PDLIM7 – PDZ and LIM domain 7 in Felis catus

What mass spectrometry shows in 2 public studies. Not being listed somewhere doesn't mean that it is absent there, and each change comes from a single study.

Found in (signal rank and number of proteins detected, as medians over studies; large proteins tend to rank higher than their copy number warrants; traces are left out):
* skeletal muscle | rank 26 of 2100 (1 study)
* renal medulla | rank 640 of 2400 (1 study)
* renal cortex | rank 860 of 2600 (1 study)
* connective tissue | rank 860 of 1800 (1 study)